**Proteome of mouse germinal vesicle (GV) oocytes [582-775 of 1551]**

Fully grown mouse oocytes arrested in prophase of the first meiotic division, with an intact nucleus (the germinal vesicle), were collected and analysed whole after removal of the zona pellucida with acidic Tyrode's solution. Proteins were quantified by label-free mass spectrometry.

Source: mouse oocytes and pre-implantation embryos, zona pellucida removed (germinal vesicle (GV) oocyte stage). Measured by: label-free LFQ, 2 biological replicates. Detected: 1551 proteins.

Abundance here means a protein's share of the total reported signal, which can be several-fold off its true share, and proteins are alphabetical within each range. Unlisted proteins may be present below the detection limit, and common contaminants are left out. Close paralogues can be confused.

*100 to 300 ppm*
gene	protein
Atp5pd	ATP synthase peripheral stalk subunit d, mitochondrial
Atp6v0d1	V-type proton ATPase subunit d 1
Clta	Clathrin light chain A
Csrp1	Cysteine and glycine-rich protein 1
Ddx1	ATP-dependent RNA helicase DDX1
Eif2s2	Eukaryotic translation initiation factor 2 subunit 2
Esrp1	Epithelial splicing regulatory protein 1
Gnb4	Guanine nucleotide-binding protein subunit beta-4
Me2	NAD-dependent malic enzyme, mitochondrial
Mms19	MMS19 nucleotide excision repair protein homolog
Pam16	Mitochondrial import inner membrane translocase subunit TIM16
Pgam5	Serine/threonine-protein phosphatase PGAM5, mitochondrial
Rab10	Ras-related protein Rab-10
Sec31a	Protein transport protein Sec31A
Tpp2	Tripeptidyl-peptidase 2

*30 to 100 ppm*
gene	description
Abhd12	Lysophosphatidylserine lipase ABHD12
Acaa1a	3-ketoacyl-CoA thiolase A, peroxisomal
Aco2	Aconitate hydratase, mitochondrial
Acot8	Acyl-coenzyme A thioesterase 8
Actn1	Alpha-actinin-1
Akap1	A-kinase anchor protein 1, mitochondrial
Alad	Delta-aminolevulinic acid dehydratase
Aldh6a1	Methylmalonate-semialdehyde/malonate-semialdehyde dehydrogenase [acylating], mitochondrial
Anp32b	Acidic leucine-rich nuclear phosphoprotein 32 family member B
Arl1	ADP-ribosylation factor-like protein 1
Armc10	Armadillo repeat-containing protein 10
Arpc1b	Actin-related protein 2/3 complex subunit 1B
Arpc3	Actin-related protein 2/3 complex subunit 3
Atp2c1	Calcium-transporting ATPase type 2C member 1
Atp5f1d	ATP synthase F(1) complex subunit delta, mitochondrial
Atp5me	ATP synthase F(0) complex subunit e, mitochondrial
Atp6ap2	Renin receptor
Atp6v1h	V-type proton ATPase subunit H
Bsg	Basigin
Capza1	F-actin-capping protein subunit alpha-1
Capzb	F-actin-capping protein subunit beta
Ccdc6	Coiled-coil domain-containing protein 6
Cgn	Cingulin
Chchd6	MICOS complex subunit Mic25
Chdh	Choline dehydrogenase, mitochondrial
Chordc1	Cysteine and histidine-rich domain-containing protein 1
Ciao2b	Cytosolic iron-sulfur assembly component 2B
Cltb	Clathrin light chain B
Cmas	N-acylneuraminate cytidylyltransferase
Cmpk1	UMP-CMP kinase
Cnot1	CCR4-NOT transcription complex subunit 1
Cnpy4	Protein canopy homolog 4
Creld2	Protein disulfide isomerase Creld2
Csnk2a1	Casein kinase II subunit alpha
Cyb5b	Cytochrome b5 type B
Cyc1	Cytochrome c1, heme protein, mitochondrial
Czib	CXXC motif containing zinc binding protein
Dad1	Dolichyl-diphosphooligosaccharide--protein glycosyltransferase subunit DAD1
Dcun1d1	DCN1-like protein 1
Dhfr	Dihydrofolate reductase
Dnaja3	DnaJ homolog subfamily A member 3, mitochondrial
Dnajb11	DnaJ homolog subfamily B member 11
Dtx2	Probable E3 ubiquitin-protein ligase DTX2
Eci1	Enoyl-CoA delta isomerase 1, mitochondrial
Eef1b	Elongation factor 1-beta
Eif4h	Eukaryotic translation initiation factor 4H
Ethe1	Persulfide dioxygenase ETHE1, mitochondrial
Fis1	Mitochondrial fission 1 protein
Glo1	Lactoylglutathione lyase
Gnai2	Guanine nucleotide-binding protein G(i) subunit alpha-2
Gnb1	Guanine nucleotide-binding protein G(I)/G(S)/G(T) subunit beta-1
Gpx1	Glutathione peroxidase 1
Gpx4	Phospholipid hydroperoxide glutathione peroxidase GPX4
Gspt1	Eukaryotic peptide chain release factor GTP-binding subunit ERF3A
Hibadh	3-hydroxyisobutyrate dehydrogenase, mitochondrial
Hnrnpf	Heterogeneous nuclear ribonucleoprotein F
Hook1	Protein Hook homolog 1
Hpcal1	Hippocalcin-like protein 1
Huwe1	E3 ubiquitin-protein ligase HUWE1
Idh3g	Isocitrate dehydrogenase [NAD] subunit gamma 1, mitochondrial
Itpr1	Inositol 1,4,5-trisphosphate-gated calcium channel ITPR1
Itsn2	Intersectin-2
Jpt2	Jupiter microtubule associated homolog 2
Kdm2b	Lysine-specific demethylase 2B
Lancl1	Glutathione S-transferase LANCL1
Letm1	Mitochondrial proton/calcium exchanger protein
Lman2	Vesicular integral-membrane protein VIP36
Lpin2	Phosphatidate phosphatase LPIN2
Lsm1	U6 snRNA-associated Sm-like protein LSm1
Lsm5	U6 snRNA-associated Sm-like protein LSm5
Lsm6	U6 snRNA-associated Sm-like protein LSm6
Lypla1	Acyl-protein thioesterase 1
Manf	Mesencephalic astrocyte-derived neurotrophic factor
Map2k4	Dual specificity mitogen-activated protein kinase kinase 4
Mapk1	Mitogen-activated protein kinase 1
Mapre1	Microtubule-associated protein RP/EB family member 1
Mapre2	Microtubule-associated protein RP/EB family member 2
Micu2	Calcium uptake protein 2, mitochondrial
Mlec	Malectin
Mtpn	Myotrophin
Myo10	Unconventional myosin-X
Myo6	Unconventional myosin-VI
Naa16	N-alpha-acetyltransferase 16, NatA auxiliary subunit
Nadk2	NAD kinase 2, mitochondrial
Nceh1	Neutral cholesterol ester hydrolase 1
Ncstn	Nicastrin
Ndufb5	NADH dehydrogenase [ubiquinone] 1 beta subcomplex subunit 5, mitochondrial
Ndufs3	NADH dehydrogenase [ubiquinone] iron-sulfur protein 3, mitochondrial
Nipsnap1	Protein NipSnap homolog 1
Nln	Neurolysin, mitochondrial
Npepps	Puromycin-sensitive aminopeptidase
Nrdc	Nardilysin
Nucb1	Nucleobindin-1
Opa1	Dynamin-like GTPase OPA1, mitochondrial
Ostf1	Osteoclast-stimulating factor 1
Paip1	Polyadenylate-binding protein-interacting protein 1
Pank2	Pantothenate kinase 2, mitochondrial
Pcmt1	Protein-L-isoaspartate(D-aspartate) O-methyltransferase
Pdlim2	PDZ and LIM domain protein 2
Pdxp	Chronophin
Pfdn5	Prefoldin subunit 5
Pgls	6-phosphogluconolactonase
Pgm1	Phosphoglucomutase-1
Pgm2l1	Glucose 1,6-bisphosphate synthase
Prkcsh	Glucosidase 2 subunit beta
Psma1	Proteasome subunit alpha type-1
Psma2	Proteasome subunit alpha type-2
Psmb4	Proteasome subunit beta type-4
Psmc1	26S proteasome regulatory subunit 4
Psmc2	26S proteasome regulatory subunit 7
Psmc4	26S proteasome regulatory subunit 6B
Psmc5	26S proteasome regulatory subunit 8
Psmc6	26S proteasome regulatory subunit 10B
Psmd1	26S proteasome non-ATPase regulatory subunit 1
Psmd13	26S proteasome non-ATPase regulatory subunit 13
Psmd6	26S proteasome non-ATPase regulatory subunit 6
Pttg1	Securin
Puf60	Poly(U)-binding-splicing factor PUF60
Rab18	Ras-related protein Rab-18
Rab22a	Ras-related protein Rab-22A
Rab38	Ras-related protein Rab-38
Rab3a	Ras-related protein Rab-3A
Rbbp7	Histone-binding protein RBBP7
Rida	2-iminobutanoate/2-iminopropanoate deaminase
Rpa1	Replication protein A 70 kDa DNA-binding subunit
Rpl10/Rpl10l	Large ribosomal subunit protein uL16
Rpl13	Large ribosomal subunit protein eL13
Rpl23	Large ribosomal subunit protein uL14
Rpl24	Large ribosomal subunit protein eL24
Rpl26	Large ribosomal subunit protein uL24
Rpl27a	Large ribosomal subunit protein uL15
Rpl31	Large ribosomal subunit protein eL31
Rpl34	Large ribosomal subunit protein eL34
Rpl35a	Large ribosomal subunit protein eL33
Rpl38	Large ribosomal subunit protein eL38
Rpl7a	Large ribosomal subunit protein eL8
Rpl9	Large ribosomal subunit protein uL6
Rps17	Small ribosomal subunit protein eS17
Rps23	Small ribosomal subunit protein uS12
Rps9	Small ribosomal subunit protein uS4
Rrm2b	Ribonucleoside-diphosphate reductase subunit M2 B
Rtcb	RNA-splicing ligase RtcB homolog
RTRAF	RNA transcription, translation and transport factor protein
Ruvbl1	RuvB-like 1
Ruvbl2	RuvB-like 2
Sacm1l	Phosphatidylinositol-3-phosphatase SAC1
Samm50	Sorting and assembly machinery component 50 homolog
Sars1	Serine--tRNA ligase, cytoplasmic
Sart3	Spliceosome associated factor 3, U4/U6 recycling protein
Scfd1	Sec1 family domain-containing protein 1
Scp2	Sterol carrier protein 2
Sec13	Protein SEC13 homolog
Septin2	Septin-2
Septin7	Septin-7
Serbp1	SERPINE1 mRNA-binding protein 1
Ski	Ski oncogene
Slc12a9	Solute carrier family 12 member 9
Slc25a1	Tricarboxylate transport protein, mitochondrial
Slc3a2	Amino acid transporter heavy chain SLC3A2
Slc44a2	Choline transporter-like protein 2
Sod2	Superoxide dismutase [Mn], mitochondrial
Stom	Stomatin
Strap	Serine-threonine kinase receptor-associated protein
Stx12	Syntaxin-12
Stx5	Syntaxin-5
Sucla2	Succinate--CoA ligase [ADP-forming] subunit beta, mitochondrial
Supt16h	FACT complex subunit SPT16
Tm9sf2	Transmembrane 9 superfamily member 2
Tpd52l2	Tumor protein D54
Ttll12	Tubulin--tyrosine ligase-like protein 12
Tubb3	Tubulin beta-3 chain
Tusc3	Dolichyl-diphosphooligosaccharide--protein glycosyltransferase subunit TUSC3
Ube2i	SUMO-conjugating enzyme UBC9
Ube2v1	Ubiquitin-conjugating enzyme E2 variant 1
Uqcrb	Cytochrome b-c1 complex subunit 7
Vac14	Protein VAC14 homolog
Vma12	Vacuolar ATPase assembly protein VMA12
Vma21	Vacuolar ATPase assembly integral membrane protein Vma21
Zw10	Centromere/kinetochore protein zw10 homolog